## LOC100284489 uracil phosphoribosyltransferase, Zea mays

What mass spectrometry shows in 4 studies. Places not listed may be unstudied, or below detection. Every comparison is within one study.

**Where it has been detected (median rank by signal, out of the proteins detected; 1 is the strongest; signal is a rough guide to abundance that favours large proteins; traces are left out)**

  root; #1400 of 5200 (1 study)
  leaf; #880 of 1500 (3 studies, 410 to 1200)

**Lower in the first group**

  leaves of popcorn maize seedlings of the osmotic-sensitive inbred line 1877-3 | PEG osmotic stress vs control in sensitive line | 1.8x (n=3)